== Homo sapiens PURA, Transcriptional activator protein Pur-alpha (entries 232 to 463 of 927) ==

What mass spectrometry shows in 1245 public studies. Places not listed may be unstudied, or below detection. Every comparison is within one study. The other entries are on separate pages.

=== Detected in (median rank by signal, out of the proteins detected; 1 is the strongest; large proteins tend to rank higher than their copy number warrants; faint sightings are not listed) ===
• B cells | #1300 of 4900 (2 studies, 1000 to 1700)
• uterosacral ligament | #570 of 870 (1 study)
• H441 cells | #1700 of 7600 (3 studies, 1600 to 1700)
• SU.86.86 cells | #1700 of 7900 (1 study)
• BJ-5ta cells | #1500 of 6400 (1 study)
• JHOC-5 cells | #1600 of 6900 (2 studies, 1500 to 1800)
• seminal vesicle | #830 of 1800 (1 study)
• WM-266-4 cells | #960 of 2500 (1 study)
• 92-1 cells | #1100 of 2900 (1 study)
• H4 neuroglioma cells | #1100 of 3500 (1 study)
• skin | #1000 of 2900 (11 studies, middle half 780 to 1100)
• ovarian tumor | #1700 of 7300 (3 studies, 1600 to 2400)
• Panc 10.05 cells | #1400 of 5500 (1 study)
• lung alveoli | #810 of 1700 (1 study)
• iPSC-derived dopaminergic neurons | #1800 of 8800 (1 study)
• 293T cells | #1700 of 7600 (1 study)
• 293T cells (Homo sapiens with Severe acute respiratory syndrome coronavirus 2) | #1700 of 7600 (1 study)
• H460 cells | #1600 of 6500 (1 study)
• Tig120 fibroblasts | #1200 of 3500 (1 study)
• hepatocytes | #1200 of 3500 (7 studies, 870 to 2000)
• A431 cells | #1800 of 7900 (3 studies, 1200 to 2100)
• mitral valve | #860 of 1900 (2 studies, 480 to 1200)
• H226 cells | #1100 of 3100 (1 study)
• CD8+ T cells | #1000 of 2800 (2 studies, 710 to 1400)
• lung airway cells | #770 of 1500 (1 study)
• SK-N-SH cells (Homo sapiens with Severe acute respiratory syndrome coronavirus 2) | #1400 of 4600 (1 study)
• KM12SM cells | #1600 of 6700 (1 study)
• lung tumor | #1400 of 4700 (5 studies, 970 to 2200)
• T24 cells | #1500 of 5700 (3 studies, 1500 to 3000)
• BE(2)-C cells | #1700 of 7400 (1 study)
• Flp-In 293 cells | #1800 of 7700 (1 study)
• head and neck squamous cell carcinoma tumor | #1900 of 9200 (1 study)
• HMy2.C1R cells | #1800 of 7700 (1 study)
• thyroid | #920 of 2000 (2 studies, 670 to 1200)
• HCC1937 cells | #1300 of 4100 (1 study)
• placenta barrier model | #1700 of 7000 (1 study)
• coronary artery smooth muscle cells | #1200 of 3600 (2 studies, 1100 to 1300)
• appendix | #920 of 2000 (1 study)
• LPS141 cells | #1700 of 6600 (1 study)
• OV81.2 cells | #1700 of 7200 (1 study)
• bone marrow mesenchymal stromal cells | #1400 of 4800 (2 studies, 970 to 1900)
• Merkel cell carcinoma xenograft tumor (Homo sapiens with Mus musculus) | #2100 of 11000 (1 study)
• bronchial epithelial cells (Homo sapiens with Severe acute respiratory syndrome coronavirus 2) | #1500 of 5400 (1 study)
• esophagus | #1200 of 3400 (5 studies, 960 to 2200)
• liver metastasis | #1700 of 7000 (1 study)
• heart left ventricle | #1100 of 3100 (5 studies, 680 to 1500)
• bone marrow stromal stem cells | #1300 of 3700 (1 study)
• LNCaP AI cells | #1700 of 6700 (1 study)
• colon | #1400 of 4300 (8 studies, middle half 810 to 1600)
• SK-MEL-2 cells | #1700 of 6600 (1 study)
• pelvis bone marrow | #1500 of 5500 (1 study)
• EA.hy926 cells | #1900 of 7900 (2 studies, 1300 to 2400)
• PSN1 cells | #2000 of 8900 (1 study)
• adipocytes | #1300 of 3700 (2 studies, 880 to 1700)
• prostate cancer organoids | #1800 of 7100 (1 study)
• diffuse intrinsic pontine glioma cells | #1200 of 3300 (1 study)
• LN-229 cells | #1100 of 2900 (1 study)
• hepatic stellate cells | #1700 of 6400 (1 study)
• T-REx-293 cells | #1800 of 7100 (2 studies)
• MDA-MB-231-LM2 cells | #1600 of 5600 (1 study)
• A375R cells | #1600 of 5600 (1 study)
• pancreatic tumor epithelium | #1200 of 3200 (1 study)
• CD34+ hematopoietic stem/progenitor cells | #1800 of 7000 (1 study)
• THP-1 macrophages | #1500 of 4800 (8 studies, middle half 1200 to 1700)
• LM2 cells | #1800 of 7400 (1 study)
• HMEC-1 cells | #1200 of 3300 (1 study)
• VL-17A cells | #1700 of 6100 (1 study)
• glioblastoma | #1300 of 3400 (8 studies, middle half 750 to 2300)
• H1688 cells | #1000 of 2200 (1 study)
• HMC3 cells | #1900 of 8100 (2 studies, 1800 to 2000)
• liver microtissues | #780 of 1300 (1 study)
• MCF10A cells | #1600 of 5600 (9 studies, middle half 1300 to 2000)
• synovial fibroblasts | #1700 of 6000 (1 study)
• CD4+ T cells | #1600 of 5200 (4 studies, 710 to 3000)
• epiretinal membrane | #740 of 1200 (1 study)
• ovarian carcinoma | #1400 of 4400 (1 study)
• AC16 cells (Homo sapiens with Severe acute respiratory syndrome coronavirus 2) | #1400 of 4400 (1 study)
• bronchial epithelial cells | #1300 of 3600 (2 studies, 1100 to 1500)
• HFFF-TERT fibroblasts (Homo sapiens with Human betaherpesvirus 5) | #1800 of 7000 (2 studies, 1800 to 1900)
• duodenum | #850 of 1500 (1 study)
• pancreatic tumor stroma | #970 of 1900 (1 study)
• pelvis | #1600 of 5400 (1 study)
• Calu-3 cells (Homo sapiens with Severe acute respiratory syndrome coronavirus 2) | #1900 of 7400 (3 studies, 1800 to 2100)
• THP-1 cells (Homo sapiens with Semliki Forest virus) | #1600 of 4900 (1 study)
• gastric cancer cell lines | #1900 of 7500 (1 study)
• Calu-3 cells | #1900 of 7400 (2 studies, 1700 to 2100)
• synovial membrane | #1900 of 7000 (1 study)
• MCF-7 cells | #1600 of 5000 (27 studies, middle half 1400 to 2300)
• tear fluid | #1300 of 3100 (3 studies, 1200 to 1400)
• bronchial epithelial cells (Homo sapiens with Severe acute respiratory syndrome-related coronavirus) | #1700 of 5400 (1 study)
• iPSC-derived microglia | #1600 of 4800 (4 studies, 1300 to 2100)
• brown adipocytes | #1200 of 3100 (1 study)
• muscle-tendon tissue | #1200 of 3000 (1 study)
• dermis | #1100 of 2500 (2 studies, 770 to 1500)
• VCaP cells | #1800 of 6300 (2 studies, 1500 to 2100)
• ARPE-19 cells | #1800 of 6600 (2 studies, 1700 to 2000)
• urine | #1100 of 2300 (1 study)
• sperm | #1400 of 4000 (7 studies, 740 to 2500)
• femoral artery | #1400 of 3600 (1 study)
• placental villi | #1300 of 3200 (1 study)
• HaCaT cells (Homo sapiens with Human alphaherpesvirus 1) | #1700 of 5800 (1 study)
• SUIT-2.028 cells | #960 of 1700 (1 study)
• pancreatic β-like cell spheroids | #1100 of 2400 (1 study)
• epidermis of skin equivalent | #1400 of 3700 (1 study)
• NCI-H2030 cells | #1700 of 5600 (2 studies, 1500 to 1900)
• NCI-H929 cells | #2100 of 8500 (1 study)
• LNCaP-abl cells | #1000 of 1900 (1 study)
• dental pulp stem cells | #1500 of 4400 (1 study)
• honeycomb cyst airway | #1400 of 3500 (1 study)
• HPAC cells | #1800 of 6100 (1 study)
• THP-1 cells | #1600 of 5000 (16 studies, middle half 1500 to 1800)
• colon mucosa | #1400 of 3700 (4 studies, 1100 to 1800)
• adrenal medulla | #1100 of 2400 (1 study)
• reticulocytes | #800 of 1200 (1 study)
• placental villi (Homo sapiens with Zika virus) | #1300 of 3200 (1 study)
• glioblastoma tumor | #1300 of 3100 (1 study)
• fibroblastic foci | #1000 of 2000 (2 studies, 740 to 1400)
• NB1 cells | #2100 of 8300 (2 studies, 1700 to 2600)
• PC-3 cells | #1800 of 5800 (10 studies, middle half 1400 to 2600)
• right ventricle myocardium | #1200 of 2600 (1 study)
• T-ALL cells | #2000 of 7500 (1 study)
• cultured adipocytes | #1800 of 6000 (1 study)
• colon cancer cells | #1800 of 6100 (1 study)
• A431/CCKBR cells | #1400 of 3500 (1 study)
• KM12 cells | #1800 of 5500 (2 studies)
• OKF6/TERT1 cells | #1500 of 4100 (1 study)
• surgical drain fluid | #980 of 1700 (1 study)
• iPSC-derived astrocytes (Homo sapiens with JC polyomavirus) | #2100 of 7600 (1 study)
• mesenchymal stem cells | #1700 of 5100 (4 studies, 970 to 2000)
• A549 cells (Homo sapiens with Simian adenovirus Y25 with Severe acute respiratory syndrome coronavirus 2) | #1900 of 6400 (1 study)
• BT-20 cells | #1900 of 6000 (2 studies, 1400 to 2300)
• gastric tumor stroma | #940 of 1500 (1 study)
• mobilized peripheral blood CD34+ cells | #2200 of 8300 (1 study)
• dermal interstitial fluid | #860 of 1300 (1 study)
• mural thrombus | #1000 of 1700 (1 study)
• Ewing sarcoma cells | #2100 of 7300 (1 study)
• skin fibroblasts | #1500 of 4100 (9 studies, middle half 1000 to 1700)
• stem cell-derived cardiomyocyte aggregates | #1500 of 4000 (1 study)
• liver endothelial cells | #2200 of 8400 (1 study)
• Huh7 cells (Homo sapiens with MERS coronavirus) | #2000 of 6900 (1 study)
• skin-derived mast cells | #1500 of 4100 (1 study)
• SW480 cells | #2000 of 6900 (7 studies, 1600 to 3100)
• 22Rv1 cells | #1800 of 5200 (7 studies, 910 to 3300)
• MDA-MB-231 cells | #1700 of 4700 (31 studies, middle half 1400 to 2200)
• CD8+ CAR-T cells | #2000 of 6400 (1 study)
• HaCaT cells | #1700 of 4900 (6 studies, 1000 to 3300)
• monocytes (Homo sapiens with Zika virus) | #1300 of 2800 (1 study)
• aortic valve | #1500 of 3800 (1 study)
• cardiac organoids | #1800 of 5200 (2 studies, 1600 to 2000)
• SKOV3-IP1 cells | #2000 of 6300 (1 study)
• HFF-1 cells | #1700 of 4700 (4 studies, 1300 to 2300)
• Caco-2 cells | #1700 of 4900 (6 studies, 1100 to 2900)
• ReN-derived astrocytes | #1200 of 2300 (1 study)
• UM-UC-3 cells | #1600 of 4100 (2 studies)
• HBEC3-KT cells | #1700 of 4600 (1 study)
• AsPC-1 cells | #1800 of 5300 (2 studies, 1400 to 2300)
• hESC-derived organoids | #2100 of 7200 (1 study)
• DKFZ-BT66 cells | #1900 of 5700 (1 study)
• ES-2 cells | #1700 of 4800 (1 study)
• tonsil | #1500 of 3600 (2 studies, 1400 to 1600)
• cortical organoids | #1800 of 4900 (4 studies, 1400 to 2200)
• tumor interstitial fluid | #1200 of 2200 (1 study)
• SNU-387 cells | #2000 of 6300 (2 studies, 1100 to 2900)
• peripheral blood AML blasts | #1900 of 5500 (1 study)
• T47D cells | #1700 of 4800 (7 studies, 1100 to 2600)
• HEK293 cells | #2000 of 6100 (43 studies, middle half 1600 to 2400)
• RPE1 cells | #1600 of 3800 (4 studies, 1100 to 2800)
• SCC61 cells | #1400 of 3300 (1 study)
• coronary artery endothelial cells | #1700 of 4700 (3 studies, 1200 to 3100)
• visceral adipose tissue | #1200 of 2300 (3 studies, 680 to 1400)
• stem cell-derived islets | #1700 of 4700 (1 study)
• HT-29 cells | #2200 of 7500 (5 studies, 1700 to 3400)
• MV4-11 cells | #2000 of 6300 (6 studies, 1400 to 3900)
• HEL cells | #1900 of 5500 (1 study)
• cultured breast cell line | #2100 of 6900 (1 study)
• CD4+ CAR-T cells | #1800 of 5100 (1 study)
• BT-549 cells | #2000 of 5900 (4 studies, 1500 to 2800)
• circulating osteoprogenitor cells | #1400 of 2900 (1 study)
• myospheres | #1300 of 2500 (1 study)
• HBLAK cells | #1300 of 2400 (1 study)
• RKO cells | #1900 of 5600 (8 studies, middle half 1700 to 2400)
• SK-N-BE(2)-C cells | #1800 of 4700 (1 study)
• prostate tumor xenograft | #1000 of 1500 (1 study)
• adipose-derived stem cells | #1400 of 3100 (1 study)
• gingival crevicular fluid (Homo sapiens with microbial community) | #1300 of 2500 (1 study)
• DAOY cells | #2000 of 5900 (2 studies, 860 to 3100)
• MEL202 R625G-DEG cells | #2300 of 7900 (1 study)
• OCI-AML3 cells | #1700 of 4300 (3 studies, 1700 to 3700)
• cervical squamous cell carcinoma cells | #2100 of 6300 (1 study)
• OE19 cells | #1500 of 3200 (1 study)
• lymph node perfusate | #1000 of 1500 (1 study)
• Capan-2 cells | #1600 of 3600 (2 studies, 1500 to 1600)
• blood outgrowth endothelial cells | #2400 of 8300 (1 study)
• foreskin fibroblasts | #1400 of 3000 (3 studies, 1200 to 3400)
• iPSC-derived cardiomyocytes | #2000 of 6100 (6 studies, 1600 to 4100)
• urothelial cells (Homo sapiens with BK polyomavirus) | #2300 of 7500 (1 study)
• LX-2 cells | #2200 of 7300 (2 studies, 1600 to 2900)
• KYSE-270 cells | #2400 of 8300 (1 study)
• Caco-2 cells (Homo sapiens with Severe acute respiratory syndrome coronavirus 2) | #1900 of 5100 (4 studies, 1600 to 3400)
• bronchoalveolar lavage fluid | #1500 of 3200 (2 studies, 1100 to 1800)
• PANC-1 and stellate cell co-culture | #1200 of 2200 (1 study)
• DLD-1 cells | #2200 of 6600 (5 studies, 1900 to 2400)
• patient-derived glioblastoma cells | #1700 of 4100 (1 study)
• A549 cells (Homo sapiens with Severe acute respiratory syndrome coronavirus 2) | #1800 of 4500 (3 studies, 1400 to 2200)
• U2OS cells | #1900 of 5000 (19 studies, middle half 1600 to 2400)
• AML blasts | #2000 of 5800 (2 studies, 1500 to 2600)
• urothelial cells | #2300 of 7500 (1 study)
• SQ20B cells | #1500 of 3200 (1 study)
• kidney endothelial cells | #2500 of 8500 (1 study)
• colorectal tumor | #1700 of 4000 (5 studies, 1500 to 2100)
• glioblastoma stem cells | #1600 of 3400 (1 study)
• osteosarcoma cells | #2300 of 7100 (1 study)
• LP-1 cells | #2400 of 8100 (1 study)
• BT-474 cells | #2100 of 5800 (4 studies, 1900 to 2500)
• MO3.13 cells | #1300 of 2400 (2 studies, 1100 to 1600)
• internal thoracic artery endothelial cells | #1500 of 3000 (1 study)
• N/TERT-1 keratinocytes | #2300 of 6900 (1 study)
• Jurkat cells | #2200 of 6300 (16 studies, middle half 1900 to 2600)
• IGROV1 cells | #2000 of 5200 (1 study)
• intestine | #1300 of 2400 (2 studies, 1300 to 1400)
• cardiac endothelial cells | #2500 of 8400 (1 study)
• PC-3 and PC-3M cells | #1400 of 2600 (1 study)
• SW1990 cells | #2300 of 7000 (1 study)
• DU145 cells | #2200 of 6200 (2 studies, 2100 to 2200)
• HFFF-TERT fibroblasts | #2300 of 6900 (2 studies, 2100 to 2500)
• neutrophils | #1700 of 3900 (2 studies, 1600 to 1800)
• SUM159PT cells | #2000 of 5600 (5 studies, 1800 to 2900)
• NIH:OVCAR-3 cells | #1900 of 4900 (1 study)
• KM12L4a cells | #2100 of 5600 (1 study)
• hTERT RPE-1 cells | #2400 of 7800 (2 studies, 2400 to 2500)
• peripheral blood leukemia cells | #2100 of 5600 (3 studies, 2000 to 2300)
• JSQ-3 cells | #1600 of 3300 (1 study)